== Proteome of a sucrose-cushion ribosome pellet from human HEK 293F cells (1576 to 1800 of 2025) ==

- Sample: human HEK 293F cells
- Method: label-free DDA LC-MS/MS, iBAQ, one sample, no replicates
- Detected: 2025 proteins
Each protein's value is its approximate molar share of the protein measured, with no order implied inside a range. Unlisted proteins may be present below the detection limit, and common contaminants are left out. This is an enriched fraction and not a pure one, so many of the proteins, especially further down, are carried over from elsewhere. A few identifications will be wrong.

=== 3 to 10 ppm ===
Gene	Protein name	Annotated in
AAMDC	Mth938 domain-containing protein	cytoplasm
ABCB7	Iron-sulfur clusters transporter ABCB7, mitochondrial	mitochondrion
ABCF3	ATP-binding cassette sub-family F member 3	
ABI1	Abl interactor 1	cytoplasm and nucleus
ACAD11	Acyl-CoA dehydrogenase family member 11	peroxisome and mitochondrion
ACADVL	Very long-chain specific acyl-CoA dehydrogenase, mitochondrial	mitochondrion
ACBD5	Acyl-CoA-binding domain-containing protein 5	peroxisome
ACTL6A	Actin-like protein 6A	nucleus
ACTN1	Alpha-actinin-1	cytoplasm and cytoskeleton
ADK	Adenosine kinase	nucleus and cytoplasm
ALDH16A1	Aldehyde dehydrogenase family 16 member A1	
AMPD2	AMP deaminase 2	
AP2B1	AP-2 complex subunit beta	cell membrane and membrane
AP3D1	AP-3 complex subunit delta-1	cytoplasm and Golgi
ARL1	ADP-ribosylation factor-like protein 1	Golgi and membrane
ASPH	Aspartyl/asparaginyl beta-hydroxylase	endoplasmic reticulum and sarcoplasmic reticulum membrane
ATL2	Atlastin-2	endoplasmic reticulum
ATP5PB	ATP synthase peripheral stalk subunit b, mitochondrial	mitochondrion
ATP6AP1	V-type proton ATPase subunit S1	endoplasmic reticulum and cytoplasmic vesicle
ATP6V0A2	V-type proton ATPase 116 kDa subunit a 2	cell membrane and endosome membrane
ATPAF2	ATP synthase mitochondrial F1 complex assembly factor 2	mitochondrion
AVL9	Late secretory pathway protein AVL9 homolog	recycling endosome and membrane
BAG2	BAG family molecular chaperone regulator 2	
BCL2L13	Bcl-2-like protein 13	mitochondrion and nucleus
CAD	Multifunctional protein CAD	cytoplasm and nucleus
CAMK2D	Calcium/calmodulin-dependent protein kinase type II subunit delta	cell membrane and sarcolemma
CAPN1	Calpain-1 catalytic subunit	cytoplasm and cell membrane
CAPN2	Calpain-2 catalytic subunit	cytoplasm and cell membrane
CASK	Peripheral plasma membrane protein CASK	nucleus and cytoplasm
CASP8	Caspase-8	cytoplasm and nucleus
CCAR2	Cell cycle and apoptosis regulator protein 2	nucleus and cytoplasm
CDK12	Cyclin-dependent kinase 12	nucleus
CDS2	Phosphatidate cytidylyltransferase 2	endoplasmic reticulum
CENPE	Centromere-associated protein E	chromosome and centromere
CENPU	Centromere protein U	cytoplasm and nucleus
CHORDC1	Cysteine and histidine-rich domain-containing protein 1	
CLASP2	CLIP-associating protein 2	cytoplasm and cytoskeleton
CLEC16A	Protein CLEC16A	endosome membrane and lysosome
COL18A1	Collagen alpha-1(XVIII) chain	secreted and extracellular space
COMMD1	COMM domain-containing protein 1	nucleus and cytoplasm
COQ8A	Atypical kinase COQ8A, mitochondrial	mitochondrion
CORO7	Coronin-7	Golgi and cytoplasmic vesicle
CPSF3	Cleavage and polyadenylation specificity factor subunit 3	nucleus
CTSC	Dipeptidyl peptidase 1	lysosome
CUX1	Homeobox protein cut-like 1	nucleus
CXADR	Coxsackievirus and adenovirus receptor	cell membrane and basolateral cell membrane
DDX19B	ATP-dependent RNA helicase DDX19B	cytoplasm and nucleus
DGCR8	Microprocessor complex subunit DGCR8	nucleus and nucleolus
DHRS7B	Dehydrogenase/reductase SDR family member 7B	endoplasmic reticulum
DHX38	Pre-mRNA-splicing factor ATP-dependent RNA helicase PRP16	nucleus
DKC1	H/ACA ribonucleoprotein complex subunit DKC1	nucleus and nucleolus
DNAJC10	DnaJ homolog subfamily C member 10	endoplasmic reticulum
DNAJC16	DnaJ homolog subfamily C member 16	endoplasmic reticulum
DPYSL3	Dihydropyrimidinase-related protein 3	cytoplasm and cell projection
EARS2	Nondiscriminating glutamyl-tRNA synthetase EARS2, mitochondrial	mitochondrion
EIF2B3	Translation initiation factor eIF2B subunit gamma	cytoplasm and cytosol
EIF2B4	Translation initiation factor eIF2B subunit delta	cytoplasm and cytosol
EIF4ENIF1	Eukaryotic translation initiation factor 4E transporter	cytoplasm and p-body
EML1	Echinoderm microtubule-associated protein-like 1	cytoplasm and perinuclear region
ENAH	Protein enabled homolog	cytoplasm and cytoskeleton
ENO2	Gamma-enolase	cytoplasm and cell membrane
ENOPH1	Enolase-phosphatase E1	cytoplasm and nucleus
EPS15L1	Epidermal growth factor receptor substrate 15-like 1	cell membrane and nucleus
FIP1L1	Pre-mRNA 3'-end-processing factor FIP1	nucleus
FKBP15	FK506-binding protein 15	cytoplasm and cell projection
FNDC3A	Fibronectin type-III domain-containing protein 3A	Golgi
FOCAD	Focadhesin	cell junction and focal adhesion
G6PD	Glucose-6-phosphate 1-dehydrogenase	cytoplasm and cytosol
GBA1	Lysosomal acid glucosylceramidase	lysosome
GHDC	GH3 domain-containing protein	endoplasmic reticulum and nucleus
GMFB	Glia maturation factor beta	
GOPC	Golgi-associated PDZ and coiled-coil motif-containing protein	cytoplasm and Golgi
GPX8	Probable glutathione peroxidase 8	membrane
GRB2	Growth factor receptor-bound protein 2	nucleus and cytoplasm
GSPT1	Eukaryotic peptide chain release factor GTP-binding subunit ERF3A	
GSR	Glutathione reductase, mitochondrial	mitochondrion and cytoplasm
GTF2H4	General transcription factor IIH subunit 4	nucleus
GTF3C4	General transcription factor 3C polypeptide 4	nucleus
HGS	Hepatocyte growth factor-regulated tyrosine kinase substrate	cytoplasm and early endosome membrane
HP1BP3	Heterochromatin protein 1-binding protein 3	nucleus and chromosome
HPF1	Histone PARylation factor 1	chromosome and nucleus
HSD17B11	Estradiol 17-beta-dehydrogenase 11	endoplasmic reticulum and lipid droplet
HSPA2	Heat shock-related 70 kDa protein 2	cytoplasm and cytoskeleton
HSPBP1	Hsp70-binding protein 1	
JUP	Junction plakoglobin	cell junction and adherens junction
KDELR2	ER lumen protein-retaining receptor 2	endoplasmic reticulum and Golgi
KIF23	Kinesin-like protein KIF23	nucleus and cytoplasm
KIF4A	Chromosome-associated kinesin KIF4A	nucleus and cytoplasm
KPNA3	Importin subunit alpha-4	cytoplasm and nucleus
LANCL2	LanC-like protein 2	nucleus and cytoplasm
LARP1B	La-related protein 1B	
LARP7	La-related protein 7	nucleus and nucleoplasm
LIG1	DNA ligase 1	nucleus
LIG3	DNA ligase 3	mitochondrion and nucleus
LPCAT1	Lysophosphatidylcholine acyltransferase 1	endoplasmic reticulum and Golgi
LRBA	Lipopolysaccharide-responsive and beige-like anchor protein	cell membrane and endoplasmic reticulum
LRRFIP1	Leucine-rich repeat flightless-interacting protein 1	nucleus and cytoplasm
MAGED1	Melanoma-associated antigen D1	cytoplasm and cell membrane
MAN1A2	Mannosyl-oligosaccharide 1,2-alpha-mannosidase IB	Golgi
MAP1A	Microtubule-associated protein 1A	cytoplasm and cytoskeleton
MAP2K1	Dual specificity mitogen-activated protein kinase kinase 1	cytoplasm and cytoskeleton
MAP4K5	Mitogen-activated protein kinase kinase kinase kinase 5	cytoplasm
MAP7D1	MAP7 domain-containing protein 1	cytoplasm and cytoskeleton
MAPK3	Mitogen-activated protein kinase 3	cytoplasm and nucleus
MARCHF5	E3 ubiquitin-protein ligase MARCHF5	mitochondrion and endoplasmic reticulum
MARK2	Serine/threonine-protein kinase MARK2	cell membrane and cytoplasm
MED14	Mediator of RNA polymerase II transcription subunit 14	nucleus
MED4	Mediator of RNA polymerase II transcription subunit 4	nucleus
MIA2	Melanoma inhibitory activity protein 2	endoplasmic reticulum
MICU1	Calcium uptake protein 1, mitochondrial	mitochondrion
MRPL51	Large ribosomal subunit protein mL51	mitochondrion
MSRB2	Methionine-R-sulfoxide reductase B2, mitochondrial	mitochondrion
MTOR	Serine/threonine-protein kinase mTOR	lysosome and endoplasmic reticulum
NAA35	N-alpha-acetyltransferase 35, NatC auxiliary subunit	cytoplasm
NDRG3	Protein NDRG3	
NEFL	Neurofilament light polypeptide	cell projection and axon
NHLRC2	NHL repeat-containing protein 2	cytoplasm and cytosol
NMD3	60S ribosomal export protein NMD3	cytoplasm and nucleus
NOP14	Nucleolar protein 14	nucleus and nucleolus
NOP2	28S rRNA (cytosine(4447)-C(5))-methyltransferase	nucleus and nucleolus
NPC1	NPC intracellular cholesterol transporter 1	late endosome membrane and lysosome
NRBP1	Nuclear receptor-binding protein	cytoplasm and cell cortex
NUP155	Nuclear pore complex protein Nup155	nucleus and nuclear pore complex
OGT	UDP-N-acetylglucosamine--peptide N-acetylglucosaminyltransferase 110 kDa subunit	nucleus and cytoplasm
OSBPL8	Oxysterol-binding protein-related protein 8	endoplasmic reticulum and nucleus
OSTF1	Osteoclast-stimulating factor 1	cytoplasm
OXSM	3-oxoacyl-[acyl-carrier-protein] synthase, mitochondrial	mitochondrion
PAPSS1	Bifunctional 3'-phosphoadenosine 5'-phosphosulfate synthase 1	
PARL	Presenilin-associated rhomboid-like protein, mitochondrial	mitochondrion and nucleus
PCK2	Phosphoenolpyruvate carboxykinase [GTP], mitochondrial	mitochondrion
PCYOX1L	Prenylcysteine oxidase 1-like	secreted
PDS5B	Sister chromatid cohesion protein PDS5 homolog B	nucleus
PDZD8	PDZ domain-containing protein 8	endoplasmic reticulum
PEPD	Xaa-Pro dipeptidase	
PES1	Pescadillo homolog	nucleus and nucleolus
PFDN5	Prefoldin subunit 5	nucleus and cytoplasm
PFKL	ATP-dependent 6-phosphofructokinase, liver type	cytoplasm
PGM2	Phosphopentomutase	cytoplasm and cytosol
PHAX	Phosphorylated adapter RNA export protein	nucleus and nucleoplasm
PHKB	Phosphorylase b kinase regulatory subunit beta	cell membrane
PIGO	GPI ethanolamine phosphate transferase 3, catalytic subunit	endoplasmic reticulum
PIGS	GPI-anchor transamidase component PIGS	endoplasmic reticulum
PIK3C2A	Phosphatidylinositol 4-phosphate 3-kinase C2 domain-containing subunit alpha	cell membrane and cytoplasmic vesicle
PIK3R4	Phosphoinositide 3-kinase regulatory subunit 4	late endosome and cytoplasmic vesicle
PLCG1	1-phosphatidylinositol 4,5-bisphosphate phosphodiesterase gamma-1	cell projection and lamellipodium
PLXNA2	Plexin-A2	cell membrane
POLD2	DNA polymerase delta subunit 2	nucleus
POLR2B	DNA-directed RNA polymerase II subunit RPB2	nucleus
POLR2C	DNA-directed RNA polymerase II subunit RPB3	nucleus
PON2	Serum paraoxonase/arylesterase 2	membrane
PRC1	Protein regulator of cytokinesis 1	nucleus and cytoplasm
PRKAB1	5'-AMP-activated protein kinase subunit beta-1	
PRPF40A	Pre-mRNA-processing factor 40 homolog A	nucleus
PSMD6	26S proteasome non-ATPase regulatory subunit 6	
PSMG1	Proteasome assembly chaperone 1	cytoplasm and endoplasmic reticulum
PTGFRN	Prostaglandin F2 receptor negative regulator	endoplasmic reticulum and Golgi
PTK7	Inactive tyrosine-protein kinase 7	membrane and cell junction
QPRT	Nicotinate-nucleotide pyrophosphorylase [carboxylating]	
RARS2	Probable arginine--tRNA ligase, mitochondrial	mitochondrion
RBM25	RNA-binding protein 25	nucleus and cytoplasm
RBM33	RNA-binding protein 33	nucleus and cytoplasm
RETREG3	Reticulophagy regulator 3	endoplasmic reticulum
RO60	RNA-binding protein RO60	cytoplasm
RPAP3	RNA polymerase II-associated protein 3	
RSBN1	Lysine-specific demethylase 9	nucleus
RTN4	Reticulon-4	endoplasmic reticulum and cell membrane
RUFY1	RUN and FYVE domain-containing protein 1	early endosome membrane
SAMD4B	Protein Smaug homolog 2	cytoplasm and nucleus
SEC31A	Protein transport protein Sec31A	cytoplasm and cytoplasmic vesicle
SECISBP2	Selenocysteine insertion sequence-binding protein 2	nucleus and mitochondrion
SEPHS1	Selenide, water dikinase 1	cell membrane and nucleus
SGSH	N-sulphoglucosamine sulphohydrolase	lysosome
SH3GL1	Endophilin-A2	cytoplasm and early endosome membrane
SH3GLB1	Endophilin-B1	cytoplasm and Golgi
SLC25A17	Peroxisomal membrane protein PMP34	cytoplasm and peroxisome
SLC7A5	Large neutral amino acids transporter small subunit 1	apical cell membrane and cell membrane
SLK	STE20-like serine/threonine-protein kinase	cytoplasm
SMG5	Nonsense-mediated mRNA decay factor SMG5	cytoplasm and nucleus
SMG7	Nonsense-mediated mRNA decay factor SMG7	cytoplasm and nucleus
SNTB2	Beta-2-syntrophin	membrane and cytoplasmic vesicle
SNX5	Sorting nexin-5	endosome and early endosome
SPG7	Mitochondrial inner membrane m-AAA protease component paraplegin	mitochondrion
SRRT	Serrate RNA effector molecule homolog	nucleus and nucleoplasm
STT3B	Dolichyl-diphosphooligosaccharide--protein glycosyltransferase subunit STT3B	endoplasmic reticulum
STUB1	E3 ubiquitin-protein ligase CHIP	cytoplasm and nucleus
SULT1A1/SULT1A2	Sulfotransferase 1A1	cytoplasm
SUSD5	Sushi domain-containing protein 5	membrane
SYF2	Pre-mRNA-splicing factor SYF2	nucleus
SYNE1	Nesprin-1	nucleus and cytoplasm
TACO1	Translational activator of cytochrome c oxidase 1	mitochondrion
TAF2	Transcription initiation factor TFIID subunit 2	nucleus
TBL2	Transducin beta-like protein 2	
TEX10	Testis-expressed protein 10	nucleus and nucleoplasm
THOC5	THO complex subunit 5	nucleus and cytoplasm
TMEM147	BOS complex subunit TMEM147	endoplasmic reticulum and nucleus
TNIK	TRAF2 and NCK-interacting protein kinase	nucleus and cytoplasm
TOP3B	DNA topoisomerase 3-beta-1	
TPMT	Thiopurine S-methyltransferase	cytoplasm
TRIM71	E3 ubiquitin-protein ligase TRIM71	cytoplasm and p-body
TRMT10A	tRNA methyltransferase 10 homolog A	nucleus and nucleolus
TRUB1	Pseudouridylate synthase TRUB1	nucleus and cytoplasm
TSR1	Pre-rRNA-processing protein TSR1 homolog	nucleus and nucleolus
TUBGCP6	Gamma-tubulin complex component 6	cytoplasm and cytoskeleton
TUT4	Terminal uridylyltransferase 4	nucleus and cytoplasm
TXNDC9	Thioredoxin domain-containing protein 9	cytoplasm and nucleus
TYSND1	Peroxisomal leader peptide-processing protease	peroxisome
UQCC1	Ubiquinol-cytochrome c reductase complex assembly factor 1	mitochondrion and cytoplasmic vesicle
USP16	Ubiquitin carboxyl-terminal hydrolase 16	nucleus and cytoplasm
USP22	Ubiquitin carboxyl-terminal hydrolase 22	nucleus and cytoplasm
USP7	Ubiquitin carboxyl-terminal hydrolase 7	nucleus and cytoplasm
USP9X	Ubiquitin carboxyl-terminal hydrolase 9X	cytoplasm and cytosol
VBP1	Prefoldin subunit 3	cytoplasm and nucleus
VPS33A	Vacuolar protein sorting-associated protein 33A	cytoplasmic vesicle and late endosome membrane
VPS45	Vacuolar protein sorting-associated protein 45	Golgi and endosome membrane
VRK2	Serine/threonine-protein kinase VRK2	cytoplasm and endoplasmic reticulum
WARS2	Tryptophan--tRNA ligase, mitochondrial	mitochondrion
WDHD1	WD repeat and HMG-box DNA-binding protein 1	nucleus and nucleoplasm
XAB2	Pre-mRNA-splicing factor SYF1	nucleus
XPO5	Exportin-5	nucleus and cytoplasm
XPO6	Exportin-6	nucleus and cytoplasm
XRCC1	DNA repair protein XRCC1	nucleus and chromosome
ZFC3H1	Zinc finger C3H1 domain-containing protein	nucleus
ZNF622	Cytoplasmic 60S subunit biogenesis factor ZNF622	cytoplasm and nucleus
ZNG1B/ZNG1A/ZNG1E/…	Zinc-regulated GTPase metalloprotein activator 1B	nucleus
ZPR1	Zinc finger protein ZPR1	nucleus and nucleolus